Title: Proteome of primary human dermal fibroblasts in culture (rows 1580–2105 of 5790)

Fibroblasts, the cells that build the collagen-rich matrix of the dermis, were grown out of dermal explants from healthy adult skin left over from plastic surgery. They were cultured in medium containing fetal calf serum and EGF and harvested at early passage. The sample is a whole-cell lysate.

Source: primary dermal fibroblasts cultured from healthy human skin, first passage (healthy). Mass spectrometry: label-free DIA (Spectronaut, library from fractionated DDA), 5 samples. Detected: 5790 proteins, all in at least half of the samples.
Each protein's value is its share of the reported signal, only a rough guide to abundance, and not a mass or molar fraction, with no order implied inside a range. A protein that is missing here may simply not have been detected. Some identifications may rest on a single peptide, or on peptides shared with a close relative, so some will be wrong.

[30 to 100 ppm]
A0A0B4J203, receptor protein-tyrosine kinase
ABCE1, ATP-binding cassette sub-family E member 1
ABCF2, ATP-binding cassette sub-family F member 2
ABLIM3, Actin-binding LIM protein 3
ABRAXAS2, BRISC complex subunit Abraxas 2
ACAD9, Complex I assembly factor ACAD9, mitochondrial
ACADM, Medium-chain specific acyl-CoA dehydrogenase, mitochondrial
ACOT2
ACOT9, Acyl-coenzyme A thioesterase 9, mitochondrial
ACSL3, Fatty acid CoA ligase Acsl3
ACSL4, Long-chain-fatty-acid--CoA ligase 4
ADAM10, Disintegrin and metalloproteinase domain-containing protein 10
ADGRE2, Adhesion G protein-coupled receptor E2
ADISSP, Adipose-secreted signaling protein
ADPGK, ADP-dependent glucokinase
ADRM1, Proteasomal ubiquitin receptor ADRM1
ADSS1, Adenylosuccinate synthetase isozyme 1
AFG3L2, Mitochondrial inner membrane m-AAA protease component AFG3L2
AIDA, Axin interactor, dorsalization-associated protein
AJUBA, LIM domain-containing protein ajuba
AK2, Adenylate kinase 2, mitochondrial
AK6, Adenylate kinase isoenzyme 6
ALDH18A1, Delta-1-pyrroline-5-carboxylate synthase
ALDH1B1, Aldehyde dehydrogenase X, mitochondrial
ALDH2, Aldehyde dehydrogenase, mitochondrial
ANO10, Anoctamin-10
AP1B1, AP-1 complex subunit beta-1
AP1M1, AP-1 complex subunit mu-1
APEH, Acylamino-acid-releasing enzyme
APOB, Apolipoprotein B-100
ARF5, ADP-ribosylation factor 5
ARHGAP17, Rho GTPase-activating protein 17
ARHGEF2, Rho guanine nucleotide exchange factor 2
ARL1, ADP-ribosylation factor-like protein 1
ARL2, ADP-ribosylation factor-like protein 2
ARL8B, ADP-ribosylation factor-like protein 8B
ARMC10, Armadillo repeat-containing protein 10
ARPC1A, Actin-related protein 2/3 complex subunit 1A
ARPP19, cAMP-regulated phosphoprotein 19
ARSA, Arylsulfatase A
ASAH1, Acid ceramidase
ASL, Argininosuccinate lyase
ASPH, Aspartyl/asparaginyl beta-hydroxylase
ATP5IF1, ATPase inhibitor, mitochondrial
ATP5PB, ATP synthase peripheral stalk subunit b, mitochondrial
BCAP31, B-cell receptor-associated protein 31
BCAT1, Branched-chain-amino-acid aminotransferase, cytosolic
BCL2L2, Bcl-2-like protein 2
BECN1, Beclin-1
BROX, BRO1 domain-containing protein BROX
BRPF1, Peregrin
BTF3L4, Transcription factor BTF3 homolog 4
BZW2, eIF5-mimic protein 1
C11orf98, Uncharacterized protein C11orf98
C6orf120, UPF0669 protein C6orf120
CALML3, Calmodulin-like protein 3
CAPRIN1, Caprin-1
CASP3, Caspase-3
CAT, Catalase
CBFB, Core-binding factor subunit beta
CBX5, Chromobox protein homolog 5
CCDC124, Coiled-coil domain-containing protein 124
CCDC6, Coiled-coil domain-containing protein 6
CCN2, CCN family member 2
CD248, Endosialin
CD99, CD99 antigen
CD99L2, CD99 antigen-like protein 2
CDA, Cytidine deaminase
CDC34, Ubiquitin-conjugating enzyme E2 R1
CDC42EP2, Cdc42 effector protein 2
CDC42EP3, Cdc42 effector protein 3
CDC5L, Cell division cycle 5-like protein
CDH11, Cadherin-11
CDIPT, CDP-diacylglycerol--inositol 3-phosphatidyltransferase
CDK1, Cyclin-dependent kinase 1
CENPE, Centromere-associated protein E
CEP164, Centrosomal protein of 164 kDa
CHCHD2, Coiled-coil-helix-coiled-coil-helix domain-containing protein 2
CHMP4A, Charged multivesicular body protein 4a
CHP1, Calcineurin B homologous protein 1
CIAPIN1, Anamorsin
CIRBP, Cold-inducible RNA-binding protein
CKAP5, Cytoskeleton-associated protein 5
CKS1B, Cyclin-dependent kinases regulatory subunit 1
CLDN11, Claudin-11
CLINT1, Clathrin interactor 1
CLPTM1L, Lipid scramblase CLPTM1L
CLPX, ATP-dependent clpX-like chaperone, mitochondrial
CLUH, Clustered mitochondria protein homolog
CMBL, Carboxymethylenebutenolidase homolog
CNIH4, Protein cornichon homolog 4
CNOT1, CCR4-NOT transcription complex subunit 1
CNOT3, CCR4-NOT transcription complex subunit 3
CNP, 2',3'-cyclic-nucleotide 3'-phosphodiesterase
CNPY4, Protein canopy homolog 4
COG5, Conserved oligomeric Golgi complex subunit 5
COL18A1, Collagen alpha-1(XVIII) chain
COMMD3-BMI1, Polycomb complex protein BMI-1
COPS3, COP9 signalosome complex subunit 3
COX20, Cytochrome c oxidase assembly protein COX20, mitochondrial
CSNK1A1, Casein kinase I isoform alpha
CSNK2A2, Casein kinase II subunit alpha'
CTNNA2, Catenin alpha-2
CTNND1, Catenin delta-1
CTR9, RNA polymerase-associated protein CTR9 homolog
CUL3, Cullin-3
CUL4B, Cullin-4B
CYP51A1, Lanosterol 14-alpha demethylase
CZIB, CXXC motif containing zinc binding protein
DCPS, m7GpppX diphosphatase
DCTPP1, dCTP pyrophosphatase 1
DDB1, DNA damage-binding protein 1
DDX18, ATP-dependent RNA helicase DDX18
DDX42, ATP-dependent RNA helicase DDX42
DEGS1, Sphingolipid delta(4)-desaturase DES1
DENR, Density-regulated protein
DERL1, Derlin-1
DHRS7, Dehydrogenase/reductase SDR family member 7
DLAT, Dihydrolipoyllysine-residue acetyltransferase component of pyruvate dehydrogenase complex, mitochondrial
DNAJB1, DnaJ homolog subfamily B member 1
DNAJB4, DnaJ homolog subfamily B member 4
DNAJC3, DnaJ homolog subfamily C member 3
DNAJC8, DnaJ homolog subfamily C member 8
DNM1, Dynamin-1
DNMBP, Dynamin-binding protein
DNPEP, Aspartyl aminopeptidase
DOHH, Deoxyhypusine hydroxylase
DPP4, Dipeptidyl peptidase 4
DRG2, Developmentally-regulated GTP-binding protein 2
DUS2, tRNA-dihydrouridine(20) synthase [NAD(P)+]-like
DUSP3, Dual specificity protein phosphatase 3
DYNC1LI1, Cytoplasmic dynein 1 light intermediate chain 1
DYNC2H1, Cytoplasmic dynein 2 heavy chain 1
DYNLT1, Dynein light chain Tctex-type 1
EBNA1BP2, Probable rRNA-processing protein EBP2
ECH1, Delta(3,5)-Delta(2,4)-dienoyl-CoA isomerase, mitochondrial
ECHDC1, Ethylmalonyl-CoA decarboxylase
ECPAS, Proteasome adapter and scaffold protein ECM29
EEA1, Early endosome antigen 1
EEF1E1, Eukaryotic translation elongation factor 1 epsilon-1
EIF1AX, Eukaryotic translation initiation factor 1A, X-chromosomal
EIF2A, Eukaryotic translation initiation factor 2A
EIF2AK2, Interferon-induced, double-stranded RNA-activated protein kinase
EIF2B5, Translation initiation factor eIF2B subunit epsilon
EIF3E, Eukaryotic translation initiation factor 3 subunit E
EIF3H, Eukaryotic translation initiation factor 3 subunit H
EMC1, ER membrane protein complex subunit 1
EMP3, Epithelial membrane protein 3
ENDOD1, Endonuclease domain-containing 1 protein
EPB41L2, Band 4.1-like protein 2
EPDR1, Mammalian ependymin-related protein 1
EPS15L1, Epidermal growth factor receptor substrate 15-like 1
EPS8, Epidermal growth factor receptor kinase substrate 8
EPS8L2, Epidermal growth factor receptor kinase substrate 8-like protein 2
ERAL1, GTPase Era, mitochondrial
ERBIN, Erbin
EVA1A, Protein eva-1 homolog A
EXOSC4, Exosome complex component RRP41
F3, Tissue factor
FAH, Fumarylacetoacetase
FAM114A1, Protein NOXP20
FAM120A, Constitutive coactivator of PPAR-gamma-like protein 1
FAM180A, Protein FAM180A
FAP, Prolyl endopeptidase FAP
FDFT1, Squalene synthase
FHL1, Four and a half LIM domains protein 1
FKBP4, Peptidyl-prolyl cis-trans isomerase FKBP4
FKBP8, Peptidyl-prolyl cis-trans isomerase FKBP8
FLII, Protein flightless-1 homolog
FNBP4, Formin-binding protein 4
FRG1, Protein FRG1
FSTL1, Follistatin-related protein 1
FTO, Alpha-ketoglutarate-dependent dioxygenase FTO
FUBP3, Far upstream element-binding protein 3
FXR1, RNA-binding protein FXR1
GALNT2, Polypeptide N-acetylgalactosaminyltransferase 2
GCLM, Glutamate--cysteine ligase regulatory subunit
GEMIN5, Gem-associated protein 5
GFUS, GDP-L-fucose synthase
GGCT, Gamma-glutamylcyclotransferase
GGCX, Vitamin K-dependent gamma-carboxylase
GGH, Gamma-glutamyl hydrolase
GIPC1, PDZ domain-containing protein GIPC1
GLOD4, Glyoxalase domain-containing protein 4
GLUL, Glutamine synthetase
GMFG, Glia maturation factor gamma
GNL3, Guanine nucleotide-binding protein-like 3
GNPDA1, Glucosamine-6-phosphate deaminase 1
GOLGA3, Golgin subfamily A member 3
GOLPH3, Golgi phosphoprotein 3
GOLPH3L, Golgi phosphoprotein 3-like
GOSR1, Golgi SNAP receptor complex member 1
GOSR2, Golgi SNAP receptor complex member 2
GPAA1, GPI-anchor transamidase component GPAA1
GPD2, Glycerol-3-phosphate dehydrogenase, mitochondrial
GPNMB, Transmembrane glycoprotein NMB
GPX7, Glutathione peroxidase 7
GRB2, Growth factor receptor-bound protein 2
GSDMD, Gasdermin-D
GSKIP, GSK3B-interacting protein
GSTM2, Glutathione S-transferase Mu 2
GYS1, Glycogen [starch] synthase, muscle
H0YIV9, Glutamyl-tRNA(Gln) amidotransferase subunit C, mitochondrial
H6PD, GDH/6PGL endoplasmic bifunctional protein
HEXA, Beta-hexosaminidase subunit alpha
HIKESHI, Protein Hikeshi
HNRNPLL, Heterogeneous nuclear ribonucleoprotein L-like
HRAS, GTPase HRas
HSPBP1, Hsp70-binding protein 1
HSPG2, Basement membrane-specific heparan sulfate proteoglycan core protein
HUWE1, E3 ubiquitin-protein ligase HUWE1
IAH1, Isoamyl acetate-hydrolyzing esterase 1 homolog
IDH1, Isocitrate dehydrogenase [NADP] cytoplasmic
IGBP1, Immunoglobulin-binding protein 1
IMMT, MICOS complex subunit MIC60
IMPA1, Inositol monophosphatase 1
IPO4, Importin-4
IQGAP3, Ras GTPase-activating-like protein IQGAP3
ITGAV, Integrin alpha-V
ITGB5, Integrin beta-5
IWS1, Protein IWS1 homolog
JUN, Transcription factor Jun
KIF13B, Kinesin-like protein KIF13B
KIF4A, Chromosome-associated kinesin KIF4A
KPNA1, Importin subunit alpha-5
KPNA2, Importin subunit alpha-1
KPNA3, Importin subunit alpha-4
LAMA5, Laminin subunit alpha-5
LAMTOR1, Ragulator complex protein LAMTOR1
LARP4, La-related protein 4
LEMD2, LEM domain-containing protein 2
LIN7C, Protein lin-7 homolog C
LMCD1, LIM and cysteine-rich domains protein 1
LMF2, Lipase maturation factor 2
LONP1, Lon protease homolog, mitochondrial
LPXN, Leupaxin
LRRC8B, Volume-regulated anion channel subunit LRRC8B
LSM1, U6 snRNA-associated Sm-like protein LSm1
LSM14A, Protein LSM14 homolog A
LTN1, E3 ubiquitin-protein ligase listerin
LUC7L, Putative RNA-binding protein Luc7-like 1
LUC7L3, Luc7-like protein 3
LZIC, Protein LZIC
M6PR, Cation-dependent mannose-6-phosphate receptor
MACF1, Microtubule actin crosslinking factor 1
MAGT1, Dolichyl-diphosphooligosaccharide--protein glycosyltransferase subunit MAGT1
MAP2K2, Dual specificity mitogen-activated protein kinase kinase 2
MAPK14, Mitogen-activated protein kinase 14
MAPK3, Mitogen-activated protein kinase 3
MARCHF5, E3 ubiquitin-protein ligase MARCHF5
MBNL2, Muscleblind-like protein 2
MBOAT7, Membrane-bound acylglycerophosphatidylinositol O-acyltransferase MBOAT7
ME1, NADP-dependent malic enzyme
ME2, NAD-dependent malic enzyme, mitochondrial
METAP1, Methionine aminopeptidase 1
METTL26, Methyltransferase-like 26
METTL9, Protein-L-histidine N-pros-methyltransferase
MGAT2, Alpha-1,6-mannosyl-glycoprotein 2-beta-N-acetylglucosaminyltransferase
MGLL, Monoglyceride lipase
MICAL2, [F-actin]-monooxygenase MICAL2
MICAL3, [F-actin]-monooxygenase MICAL3
MINPP1, Multiple inositol polyphosphate phosphatase 1
MIX23, Protein MIX23
MMGT1, ER membrane protein complex subunit 5
MOB1B/MOB1A, MOB kinase activator 1B
MOXD1, DBH-like monooxygenase protein 1
MRPL15, Large ribosomal subunit protein uL15m
MRPL19, Large ribosomal subunit protein bL19m
MRPL22, Large ribosomal subunit protein uL22m
MRPL24, Large ribosomal subunit protein uL24m
MRPL32, Large ribosomal subunit protein bL32m
MRPL37, Large ribosomal subunit protein mL37
MRPL45, Large ribosomal subunit protein mL45
MRPS14, Small ribosomal subunit protein uS14m
MRPS2, Small ribosomal subunit protein uS2m
MRPS28, Small ribosomal subunit protein bS1m
MTA2, Metastasis-associated protein MTA2
MTCH1, Mitochondrial carrier homolog 1
MTHFD1L, Monofunctional C1-tetrahydrofolate synthase, mitochondrial
MYO1D, Unconventional myosin-Id
NAA10, N-alpha-acetyltransferase 10
NAA25, N-alpha-acetyltransferase 25, NatB auxiliary subunit
NAGLU, Alpha-N-acetylglucosaminidase
NASP, Nuclear autoantigenic sperm protein
NCALD, Neurocalcin-delta
NCAPG, Condensin complex subunit 3
NCBP2, Nuclear cap-binding protein subunit 2
NCKAP1L, Nck-associated protein 1-like
NCLN, BOS complex subunit NCLN
NDRG1, Protein NDRG1
NDUFA13, NADH dehydrogenase [ubiquinone] 1 alpha subcomplex subunit 13
NDUFS2, NADH dehydrogenase [ubiquinone] iron-sulfur protein 2, mitochondrial
NDUFS3, NADH dehydrogenase [ubiquinone] iron-sulfur protein 3, mitochondrial
NDUFS8, NADH dehydrogenase [ubiquinone] iron-sulfur protein 8, mitochondrial
NDUFV2, NADH dehydrogenase [ubiquinone] flavoprotein 2, mitochondrial
NFIC, Nuclear factor 1 C-type
NHP2, H/ACA ribonucleoprotein complex subunit 2
NIPSNAP1, Protein NipSnap homolog 1
NLN, Neurolysin, mitochondrial
NOB1, RNA-binding protein NOB1
NOL11, Nucleolar protein 11
NOP2, 28S rRNA (cytosine(4447)-C(5))-methyltransferase
NOS2, Nitric oxide synthase, inducible
NOSTRIN, Nostrin
NSUN2, RNA cytosine C(5)-methyltransferase NSUN2
NUBP2, Cytosolic Fe-S cluster assembly factor NUBP2
NUDCD2, NudC domain-containing protein 2
NUDT1, Oxidized purine nucleoside triphosphate hydrolase
NUMA1, Nuclear mitotic apparatus protein 1
OGA, Protein O-GlcNAcase
OGFR, Opioid growth factor receptor
OSBPL8, Oxysterol-binding protein-related protein 8
OSGEP, tRNA N6-adenosine threonylcarbamoyltransferase
P3H4, Endoplasmic reticulum protein SC65
PAFAH1B1, Platelet-activating factor acetylhydrolase IB subunit beta
PAIP1, Polyadenylate-binding protein-interacting protein 1
PARP4, Protein mono-ADP-ribosyltransferase PARP4
PARVB, Beta-parvin
PCK2, Phosphoenolpyruvate carboxykinase [GTP], mitochondrial
PDE4DIP, Myomegalin
PDXK, Pyridoxal kinase
PEF1, Peflin
PES1, Pescadillo homolog
PFKM, ATP-dependent 6-phosphofructokinase, muscle type
PGM2, Phosphopentomutase
PIGS, GPI-anchor transamidase component PIGS
PITPNB, Phosphatidylinositol transfer protein beta isoform
PLCB3, 1-phosphatidylinositol 4,5-bisphosphate phosphodiesterase beta-3
PLGRKT, Plasminogen receptor (KT)
PLIN2, Perilipin-2
PLPBP, Pyridoxal phosphate homeostasis protein
PNN, Pinin
PNPLA6, Patatin-like phospholipase domain-containing protein 6
POFUT2, GDP-fucose protein O-fucosyltransferase 2
POLR1D, DNA-directed RNA polymerases I and III subunit RPAC2
POLR2I, DNA-directed RNA polymerase II subunit RPB9
PPID, Peptidyl-prolyl cis-trans isomerase D
PPM1F, Protein phosphatase 1F
PPP1CC, Serine/threonine-protein phosphatase PP1-gamma catalytic subunit
PPP2R2A, Serine/threonine-protein phosphatase 2A 55 kDa regulatory subunit B alpha isoform
PPP6C, Serine/threonine-protein phosphatase 6 catalytic subunit
PPP6R3, Serine/threonine-protein phosphatase 6 regulatory subunit 3
PQBP1, Polyglutamine-binding protein 1
PRDX2, Peroxiredoxin-2
PREB, Guanine nucleotide-exchange factor SEC12
PREP, Prolyl endopeptidase
PRKAR2A, cAMP-dependent protein kinase type II-alpha regulatory subunit
PRKCA, Protein kinase C alpha type
PRPF38A, Pre-mRNA-splicing factor 38A
PRPF4, U4/U6 small nuclear ribonucleoprotein Prp4
PRPS2, Ribose-phosphate pyrophosphokinase 2
PRPSAP1, Phosphoribosyl pyrophosphate synthase-associated protein 1
PRTFDC1, Phosphoribosyltransferase domain-containing protein 1
PSMA1, Proteasome subunit alpha type-1
PSMB9, Proteasome subunit beta type-9
PSMG3, Proteasome assembly chaperone 3
PTGR1, Prostaglandin reductase 1
PTGS1, Prostaglandin G/H synthase 1
PTMA, Prothymosin alpha
PUDP, Pseudouridine-5'-phosphatase
PUF60, Poly(U)-binding-splicing factor PUF60
PYGL, Glycogen phosphorylase, liver form
QKI, KH domain-containing RNA-binding protein QKI
RAB21, Ras-related protein Rab-21
RAB32, Ras-related protein Rab-32
RAB34, Ras-related protein Rab-34
RAB3B, Ras-related protein Rab-3B
RAB3GAP2, Rab3 GTPase-activating protein non-catalytic subunit
RAB5A, Ras-related protein Rab-5A
RABGGTA, Geranylgeranyl transferase type-2 subunit alpha
RABIF, Guanine nucleotide exchange factor MSS4
RAD23B, UV excision repair protein RAD23 homolog B
RALA, Ras-related protein Ral-A
RAMAC, RNA guanine-N7 methyltransferase activating subunit
RAP1GDS1, Rap1 GTPase-GDP dissociation stimulator 1
RAVER1, Ribonucleoprotein PTB-binding 1
RBFOX2, RNA binding protein fox-1 homolog 2
RBM12, RNA-binding protein 12
RBM25, RNA-binding protein 25
RBM42, RNA-binding protein 42
RBMS3, RNA-binding motif, single-stranded-interacting protein 3
RBPMS, RNA-binding protein with multiple splicing
RC3H2, Roquin-2
RCC2, Protein RCC2
RDH11, Retinol dehydrogenase 11
RELA, Transcription factor p65
RETREG3, Reticulophagy regulator 3
RETSAT, All-trans-retinol 13,14-reductase
RFT1, Man(5)GlcNAc(2)-PP-dolichol translocation protein RFT1
RMDN3, Regulator of microtubule dynamics protein 3
RNASEH2C, Ribonuclease H2 subunit C
RNF181, E3 ubiquitin-protein ligase RNF181
RO60, RNA-binding protein RO60
ROCK2, Rho-associated protein kinase 2
RPE, Ribulose-phosphate 3-epimerase
RPL22L1, Ribosomal protein eL22-like
RRAS, Ras-related protein R-Ras
RRM1, Ribonucleoside-diphosphate reductase large subunit
RRP12, RRP12-like protein
RTCA, RNA 3'-terminal phosphate cyclase
RTCB, RNA-splicing ligase RtcB homolog
S100A2, S100 calcium binding protein A2
SACM1L, Phosphatidylinositol-3-phosphatase SAC1
SAMM50, Sorting and assembly machinery component 50 homolog
SAP18, Histone deacetylase complex subunit SAP18
SCD, Stearoyl-CoA desaturase
SCFD1, Sec1 family domain-containing protein 1
SCO1, Protein SCO1 homolog, mitochondrial
SDC1, Syndecan-1
SDF2L1, Stromal cell-derived factor 2-like protein 1
SDHA, Succinate dehydrogenase [ubiquinone] flavoprotein subunit, mitochondrial
SEC23IP, SEC23-interacting protein
SEC24C, Protein transport protein Sec24C
SEC61A1, Protein transport protein Sec61 subunit alpha isoform 1
SEC63, Translocation protein SEC63 homolog
SELENOM, Selenoprotein M
SERPINF2, Alpha-2-antiplasmin
SF3A1, Splicing factor 3A subunit 1
SF3A3, Splicing factor 3A subunit 3
SF3B1, Splicing factor 3B subunit 1
SF3B4, Splicing factor 3B subunit 4
SF3B6, Splicing factor 3B subunit 6
SGCD, Delta-sarcoglycan
SGSH, N-sulphoglucosamine sulphohydrolase
SGTB, Small glutamine-rich tetratricopeptide repeat-containing protein beta
SH3BP4, SH3 domain-binding protein 4
SH3GLB1, Endophilin-B1
SIRPA, Tyrosine-protein phosphatase non-receptor type substrate 1
SLC15A4, Solute carrier family 15 member 4
SLC16A1, Monocarboxylate transporter 1
SLC16A3, Monocarboxylate transporter 4
SLC25A1, Tricarboxylate transport protein, mitochondrial
SLC35A4, SLC35A4 upstream open reading frame protein
SLC7A2, Cationic amino acid transporter 2
SMAD1, Mothers against decapentaplegic homolog 1
SMARCE1, SWI/SNF-related matrix-associated actin-dependent regulator of chromatin subfamily E member 1
SNRPB2, U2 small nuclear ribonucleoprotein B''
SNX17, Sorting nexin-17
SNX30, Sorting nexin-30
SNX5, Sorting nexin-5
SORBS3, Vinexin
SPATS2L, SPATS2-like protein
SPR, Sepiapterin reductase
SQSTM1, Sequestosome-1
SRP54, Signal recognition particle subunit SRP54
SRPRA, Signal recognition particle receptor subunit alpha
SSBP1, Single-stranded DNA-binding protein, mitochondrial
STAT2, Signal transducer and activator of transcription 2
STING1, Stimulator of interferon genes protein
STK24, Serine/threonine-protein kinase 24
STK39, STE20/SPS1-related proline-alanine-rich protein kinase
STMN2, Stathmin-2
STOML2, Stomatin-like protein 2, mitochondrial
STRAP, Serine-threonine kinase receptor-associated protein
STX7, Syntaxin-7
SUMO1, Small ubiquitin-related modifier 1
SUN2, SUN domain-containing protein 2
SYAP1, Synapse-associated protein 1
TAP1, Antigen peptide transporter 1
TBC1D13, TBC1 domain family member 13
TCEAL3, Transcription elongation factor A protein-like 3
TCIRG1, V-type proton ATPase 116 kDa subunit a 3
TCOF1, Treacle protein
TECR, Very-long-chain enoyl-CoA reductase
TESK2, Dual specificity testis-specific protein kinase 2
TFRC, Transferrin receptor protein 1
TGFBR2, TGF-beta receptor type-2
TIAL1, Nucleolysin TIAR
TIMM50, Mitochondrial import inner membrane translocase subunit TIM50
TIMM8A, Mitochondrial import inner membrane translocase subunit Tim8 A
TIMP3, Metalloproteinase inhibitor 3
TK1, Thymidine kinase, cytosolic
TMCO1, Calcium load-activated calcium channel
TMEM11, Transmembrane protein 11, mitochondrial
TMEM14C, Transmembrane protein 14C
TMEM165, Putative divalent cation/proton antiporter TMEM165
TMEM214, Transmembrane protein 214
TMEM256, Transmembrane protein 256
TNPO3, Transportin-3
TOMM20, Mitochondrial import receptor subunit TOM20 homolog
TOP2B, DNA topoisomerase 2-beta
TOR1A, Torsin-1A
TRA2A, Transformer-2 protein homolog alpha
TRIM28, Transcription intermediary factor 1-beta
TRIM4, E3 ubiquitin-protein ligase TRIM4
TRIO, Triple functional domain protein
TRIP13, Pachytene checkpoint protein 2 homolog
TRIR, Telomerase RNA component interacting RNase
TSN, Translin
TTYH3, Protein tweety homolog 3
TUBB1, Tubulin beta-1 chain
TUBG1, Tubulin gamma-1 chain
TWF1, Twinfilin-1
U2SURP, U2 snRNP-associated SURP motif-containing protein
UBE2G2, Ubiquitin-conjugating enzyme E2 G2
UCHL5, Ubiquitin carboxyl-terminal hydrolase isozyme L5
UCK2, Uridine-cytidine kinase 2
UFL1, E3 UFM1-protein ligase 1
UGGT2, UDP-glucose:glycoprotein glucosyltransferase 2
UNC119, Protein unc-119 homolog A
URM1, Ubiquitin-related modifier 1
USP7, Ubiquitin carboxyl-terminal hydrolase 7
USP9X, Ubiquitin carboxyl-terminal hydrolase 9X
UTRN, Utrophin
VAMP2, Vesicle-associated membrane protein 2
VAPB, Vesicle-associated membrane protein-associated protein B/C
VDAC3, Non-selective voltage-gated ion channel VDAC3
VPS13D, Intermembrane lipid transfer protein VPS13D
VPS35L, VPS35 endosomal protein-sorting factor-like
VPS45, Vacuolar protein sorting-associated protein 45
VPS4B, Vacuolar protein sorting-associated protein 4B
WASHC5, WASH complex subunit 5
WDR43, WD repeat-containing protein 43
WDR55, WD repeat-containing protein 55
WIPF1, WAS/WASL-interacting protein family member 1
WTAP, Pre-mRNA-splicing regulator WTAP
XPNPEP1, Xaa-Pro aminopeptidase 1
XPO1, Exportin-1
XPO7, Exportin-7
YARS1, Tyrosine--tRNA ligase, cytoplasmic
YWHAG, 14-3-3 protein gamma
ZC3H15, Zinc finger CCCH domain-containing protein 15
ZC3HC1, Zinc finger C3HC-type protein 1
ZFP36L1, mRNA decay activator protein ZFP36L1
ZNF326, DBIRD complex subunit ZNF326
ZW10, Centromere/kinetochore protein zw10 homolog